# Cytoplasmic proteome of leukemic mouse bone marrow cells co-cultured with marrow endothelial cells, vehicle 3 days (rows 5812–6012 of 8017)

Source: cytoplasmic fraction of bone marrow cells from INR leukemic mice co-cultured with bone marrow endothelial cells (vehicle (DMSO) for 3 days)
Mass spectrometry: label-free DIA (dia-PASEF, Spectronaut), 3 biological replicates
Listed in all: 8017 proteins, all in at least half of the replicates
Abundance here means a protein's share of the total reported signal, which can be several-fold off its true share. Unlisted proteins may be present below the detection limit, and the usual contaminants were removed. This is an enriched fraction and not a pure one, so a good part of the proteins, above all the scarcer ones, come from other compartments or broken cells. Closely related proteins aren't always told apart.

Protein SCO2 homolog, mitochondrial (Sco2): 4.9 ppm; PAX-interacting protein 1 (Paxip1): 4.9 ppm; Serine/threonine/tyrosine-interacting protein (Styx): 4.9 ppm; Trophoblast glycoprotein (Tpbg): 4.9 ppm; Angiomotin-like protein 1 (Amotl1): 4.9 ppm; Sestrin-1 (Sesn1): 4.9 ppm; CBY1-interacting BAR domain-containing protein 1 (Cibar1): 4.9 ppm; Transcription factor 4 (Tcf4): 4.9 ppm; Interferon-related developmental regulator 1 (Ifrd1): 4.9 ppm; Hydroxysteroid dehydrogenase-like protein 2 (Hsdl2): 4.9 ppm; WD repeat domain-containing protein 83 (Wdr83): 4.9 ppm; Cysteine-rich protein 2-binding protein (Kat14): 4.9 ppm; Peptidyl-tRNA hydrolase 2, mitochondrial (Ptrh2): 4.9 ppm; Protein FAM118B (Fam118b): 4.9 ppm; Tryptophan--tRNA ligase, mitochondrial (Wars2): 4.9 ppm; A disintegrin and metalloproteinase with thrombospondin motifs 4 (Adamts4): 4.9 ppm; RNA-binding protein 41 (Rbm41): 4.9 ppm; Rho-related GTP-binding protein RhoB (Rhob): 4.9 ppm.
Josephin-2 (Josd2): 4.9 ppm; Anoctamin-10 (Ano10): 4.9 ppm; Kinesin-like protein KIF18A (Kif18a): 4.9 ppm; KAT8 regulatory NSL complex subunit 1 (Kansl1): 4.9 ppm; Scm-like with four MBT domains protein 1 (Sfmbt1): 4.9 ppm; E3 ubiquitin-protein ligase ZFP91 (Zfp91): 4.9 ppm; G patch domain-containing protein 2-like (Gpatch2l): 4.8 ppm; Pre-B-cell leukemia transcription factor 3 (Pbx3): 4.8 ppm; Small ribosomal subunit protein mS25 (Mrps25): 4.8 ppm; Coiled-coil domain-containing protein 137 (Ccdc137): 4.8 ppm; Isobutyryl-CoA dehydrogenase, mitochondrial (Acad8): 4.8 ppm; Intraflagellar transport protein 20 homolog (Ift20): 4.8 ppm; Protein Jade-1 (Jade1): 4.8 ppm; Paired immunoglobulin-like type 2 receptor beta-2 (Pilrb2): 4.8 ppm; PHD finger protein 12 (Phf12): 4.8 ppm; Nuclear factor 1 B-type (Nfib): 4.8 ppm; Flotillin-2 (Flot2): 4.8 ppm; A disintegrin and metalloproteinase with thrombospondin motifs 1 (Adamts1): 4.8 ppm.
ATP-binding cassette sub-family C member 4 (Abcc4): 4.8 ppm; Alpha-1,6-mannosylglycoprotein 6-beta-N-acetylglucosaminyltransferase A (Mgat5): 4.8 ppm; E3 ubiquitin-protein ligase CHFR (Chfr): 4.8 ppm; Microspherule protein 1 (Mcrs1): 4.8 ppm; Protein Wiz (Wiz): 4.8 ppm; Solute carrier family 12 member 9 (Slc12a9): 4.8 ppm; Leucine-rich repeat-containing protein 25 (Lrrc25): 4.8 ppm; Protein argonaute-3 (Ago3): 4.8 ppm; Lymphocyte antigen 6C2 (Ly6c2): 4.8 ppm; Non-structural maintenance of chromosomes element 3 homolog (Nsmce3): 4.8 ppm; Interferon-induced protein with tetratricopeptide repeats 2 (Ifit2): 4.8 ppm; 1-acyl-sn-glycerol-3-phosphate acyltransferase gamma (Agpat3): 4.8 ppm; Single-stranded DNA-binding protein 3 (Ssbp3): 4.8 ppm; Bromodomain-containing protein 8 (Brd8): 4.8 ppm; UPF0538 protein C2orf76 homolog (Q9CRW3): 4.8 ppm; C-Jun-amino-terminal kinase-interacting protein 3 (Mapk8ip3): 4.8 ppm; H-2 class I histocompatibility antigen, D-37 alpha chain (H2-T23): 4.8 ppm; Protein Hook homolog 1 (Hook1): 4.8 ppm.
Zinc finger protein 608 (Znf608): 4.7 ppm; 5-azacytidine-induced protein 2 (Azi2): 4.7 ppm; NADH dehydrogenase [ubiquinone] 1 beta subcomplex subunit 11, mitochondrial (Ndufb11): 4.7 ppm; Serine/threonine-protein phosphatase 2B catalytic subunit gamma isoform (Ppp3cc): 4.7 ppm; U3 small nucleolar ribonucleoprotein protein IMP3 (Imp3): 4.7 ppm; Ubiquitin-associated domain-containing protein 2 (Ubac2): 4.7 ppm; Ferroptosis suppressor protein 1 (Aifm2): 4.7 ppm; Ceramide-1-phosphate transfer protein (Cptp): 4.7 ppm; Actin maturation protease (Actmap): 4.7 ppm; GRB2-related adaptor protein 2 (Grap2): 4.7 ppm; Haloacid dehalogenase-like hydrolase domain-containing 5 (Hdhd5): 4.7 ppm; Ribosome biogenesis protein NSA2 homolog (Nsa2): 4.7 ppm; Glycerol-3-phosphate dehydrogenase [NAD(+)], cytoplasmic (Gpd1): 4.7 ppm; NADH dehydrogenase [ubiquinone] 1 alpha subcomplex subunit 6 (Ndufa6): 4.7 ppm; G2/mitotic-specific cyclin-B2 (Ccnb2): 4.7 ppm; Ubiquitin domain-containing protein 1 (Ubtd1): 4.7 ppm; GPI-anchor transamidase component PIGT (Pigt): 4.7 ppm; Origin recognition complex subunit 5 (Orc5): 4.7 ppm.
Chondroitin sulfate N-acetylgalactosaminyltransferase 2 (Csgalnact2): 4.7 ppm; Large ribosomal subunit protein bL9m (Mrpl9): 4.7 ppm; E3 ubiquitin-protein ligase UHRF1 (Uhrf1): 4.7 ppm; Pre-B-cell leukemia transcription factor-interacting protein 1 (Pbxip1): 4.7 ppm; Myocyte-specific enhancer factor 2C (Mef2c): 4.7 ppm; E3 ubiquitin-protein ligase RFWD3 (Rfwd3): 4.7 ppm; Renin receptor (Atp6ap2): 4.7 ppm; Plexin-C1 (Plxnc1): 4.7 ppm; Cytochrome b-c1 complex subunit 7 (Uqcrb): 4.7 ppm; Zinc finger protein 609 (Znf609): 4.7 ppm; Lysine-rich nucleolar protein 1 (Knop1): 4.7 ppm; Folliculin (Flcn): 4.7 ppm; Sarcosine dehydrogenase, mitochondrial (Sardh): 4.7 ppm; WD repeat-containing protein 47 (Wdr47): 4.7 ppm; E3 ubiquitin-protein ligase TRAIP (Traip): 4.7 ppm; B9 domain-containing protein 1 (B9d1): 4.7 ppm; Centromere protein H (Cenph): 4.7 ppm; Squalene synthase (Fdft1): 4.7 ppm.
F-box only protein 33 (Fbxo33): 4.7 ppm; Synaptogyrin-1 (Syngr1): 4.7 ppm; Serine/threonine-protein kinase 35 (Stk35): 4.7 ppm; Protein phosphatase 1M (Ppm1m): 4.7 ppm; Scinderin (Scin): 4.7 ppm; Adhesion G protein-coupled receptor G3 (Adgrg3): 4.7 ppm; DNA excision repair protein ERCC-5 (Ercc5): 4.7 ppm; Uridine diphosphate glucose pyrophosphatase NUDT22 (Nudt22): 4.6 ppm; E3 ubiquitin-protein ligase E3D (Ube3d): 4.6 ppm; Epidermal growth factor-like protein 6 (Egfl6): 4.6 ppm; Tetratricopeptide repeat protein 14 (Ttc14): 4.6 ppm; Thioredoxin-related transmembrane protein 4 (Tmx4): 4.6 ppm; Class E basic helix-loop-helix protein 40 (Bhlhe40): 4.6 ppm; Cyclin-dependent kinase 10 (Cdk10): 4.6 ppm; Zinc finger protein 771 (Znf771): 4.6 ppm; Sperm-associated antigen 5 (Spag5): 4.6 ppm; Mitochondrial proton/calcium exchanger protein (Letm1): 4.6 ppm; Phosphoinositide 3-kinase regulatory subunit 5 (Pik3r5): 4.6 ppm.
E3 ubiquitin-protein ligase RNF115 (Rnf115): 4.6 ppm; Integrin beta-1-binding protein 1 (Itgb1bp1): 4.6 ppm; Volume-regulated anion channel subunit LRRC8A (Lrrc8a): 4.6 ppm; Splicing factor ESS-2 homolog (Ess2): 4.6 ppm; Protein FAM83D (Fam83d): 4.6 ppm; Solute carrier family 12 member 6 (Slc12a6): 4.6 ppm; N-acylethanolamine-hydrolyzing acid amidase (Naaa): 4.6 ppm; S-adenosylmethionine decarboxylase proenzyme 2 (Amd2/Amd1): 4.6 ppm; Homeobox protein Meis1 (Meis1): 4.6 ppm; Ras-specific guanine nucleotide-releasing factor RalGPS1 (Ralgps1): 4.6 ppm; 2'-5'-oligoadenylate synthase 2 (Oas2): 4.6 ppm; Branched-chain alpha-ketoacid dehydrogenase kinase (Bckdk): 4.6 ppm; Interleukin-1 receptor antagonist protein (Il1rn): 4.6 ppm; RING-box protein 2 (Rnf7): 4.6 ppm; Choline dehydrogenase, mitochondrial (Chdh): 4.6 ppm; DNA-binding protein REPIN1 (Repin1): 4.6 ppm; Cytokine receptor common subunit beta (Csf2rb): 4.6 ppm; B-cell lymphoma 3 protein homolog (Bcl3): 4.6 ppm.
Beta-1-syntrophin (Sntb1): 4.6 ppm; Cell division cycle-associated protein 4 (Cdca4): 4.6 ppm; Creatine kinase U-type, mitochondrial (Ckmt1): 4.6 ppm; SOSS complex subunit C (Inip): 4.6 ppm; Protein TESPA1 (Tespa1): 4.6 ppm; Testis-specific Y-encoded-like protein 1 (Tspyl1): 4.6 ppm; Vacuolar protein sorting-associated protein 37A (Vps37a): 4.5 ppm; Ras and Rab interactor 2 (Rin2): 4.5 ppm; Transmembrane protein 254 (Tmem254): 4.5 ppm; Signal-induced proliferation-associated 1-like protein 3 (Sipa1l3): 4.5 ppm; F-box only protein 25 (Fbxo25): 4.5 ppm; tRNA wybutosine-synthesizing protein 4 (Lcmt2): 4.5 ppm; Deoxyribonuclease-1-like 1 (Dnase1l1): 4.5 ppm; Small VCP/p97-interacting protein (Svip): 4.5 ppm; Linker for activation of T-cells family member 2 (Lat2): 4.5 ppm; Centriolar coiled-coil protein of 110 kDa (Ccp110): 4.5 ppm; Endonuclease 8-like 3 (Neil3): 4.5 ppm; Integrin alpha-2 (Itga2): 4.5 ppm.
Zinc finger protein 148 (Znf148): 4.5 ppm; Mitochondrial inner membrane m-AAA protease component AFG3L1 (Afg3l1): 4.5 ppm; Erlin-1 (Erlin1): 4.5 ppm; Putative RNA-binding protein 15B (Rbm15b): 4.5 ppm; REST corepressor 3 (Rcor3): 4.5 ppm; Bromo adjacent homology domain-containing 1 protein (Bahd1): 4.5 ppm; E3 ISG15--protein ligase Herc6 (Herc6): 4.5 ppm; E3 ubiquitin-protein ligase RNF169 (Rnf169): 4.5 ppm; Ras association domain-containing protein 3 (Rassf3): 4.5 ppm; CTD small phosphatase-like protein 2 (Ctdspl2): 4.5 ppm; ATP-dependent RNA helicase DDX4 (Ddx4): 4.5 ppm; Nuclear protein AMMECR1 (Ammecr1): 4.5 ppm; S-adenosylmethionine sensor upstream of mTORC1 (Samtor): 4.4 ppm; Vacuolar protein sorting-associated protein 72 homolog (Vps72): 4.4 ppm; Breast cancer metastasis-suppressor 1-like protein (Brms1l): 4.4 ppm; Zinc finger and BTB domain-containing protein 1 (Zbtb1): 4.4 ppm; E3 ubiquitin-protein ligase SIAH1A (Siah1a): 4.4 ppm; Cystathionine gamma-lyase (Cth): 4.4 ppm.
Protein O-glucosyltransferase 2 (Poglut2): 4.4 ppm; TIR domain-containing adapter molecule 1 (Ticam1): 4.4 ppm; E3 ubiquitin-protein ligase TRIM37 (Trim37): 4.4 ppm; Ferredoxin-fold anticodon-binding domain-containing protein 1 homolog (Fdxacb1): 4.4 ppm; Large ribosomal subunit protein bL21m (Mrpl21): 4.4 ppm; Golgi integral membrane protein 4 (Golim4): 4.4 ppm; Inhibitor of nuclear factor kappa-B kinase subunit epsilon (Ikbke): 4.4 ppm; Homologous recombination OB-fold protein (Hrob): 4.4 ppm; Refilin-B (Rflnb): 4.4 ppm; Biorientation of chromosomes in cell division protein 1 (Bod1): 4.4 ppm; Insulin receptor (Insr): 4.4 ppm; Etoposide-induced protein 2.4 (Ei24): 4.4 ppm; ATPase SWSAP1 (Swsap1): 4.4 ppm; Pleckstrin homology domain-containing family M member 2 (Plekhm2): 4.4 ppm; Proline-serine-threonine phosphatase-interacting protein 2 (Pstpip2): 4.4 ppm; NADH dehydrogenase [ubiquinone] 1 beta subcomplex subunit 9 (Ndufb9): 4.4 ppm; Serine/threonine-protein kinase tousled-like 1 (Tlk1): 4.4 ppm; Centrosomal protein CEP57L1 (Cep57l1): 4.4 ppm.
Cytokine receptor-like factor 2 (Crlf2): 4.4 ppm; Fizzy-related protein homolog (Fzr1): 4.4 ppm; E3 ubiquitin-protein transferase RMND5B (Rmnd5b): 4.4 ppm; Transmembrane protein 176B (Tmem176b): 4.4 ppm; INO80 complex subunit C (Ino80c): 4.4 ppm; Protein sel-1 homolog 1 (Sel1l): 4.4 ppm; Peptidyl-prolyl cis-trans isomerase FKBP1B (Fkbp1b): 4.3 ppm; Numb-like protein (Numbl): 4.3 ppm; Large ribosomal subunit protein bL17m (Mrpl17): 4.3 ppm; WD repeat-containing protein 54 (Wdr54): 4.3 ppm; AP-3 complex subunit mu-2 (Ap3m2): 4.3 ppm; DCN1-like protein 2 (Dcun1d2): 4.3 ppm; AN1-type zinc finger protein 3 (Zfand3): 4.3 ppm; ERO1-like protein beta (Ero1b): 4.3 ppm; Flap endonuclease GEN homolog 1 (Gen1): 4.3 ppm; A-kinase anchor protein 12 (Akap12): 4.3 ppm; Small G protein signaling modulator 3 (Sgsm3): 4.3 ppm; Zinc finger protein 106 (Znf106): 4.3 ppm.
Kelch-like protein 6 (Klhl6): 4.3 ppm; DDRGK domain-containing protein 1 (Ddrgk1): 4.3 ppm; Growth/differentiation factor 15 (Gdf15): 4.3 ppm, seen in 2 of 3.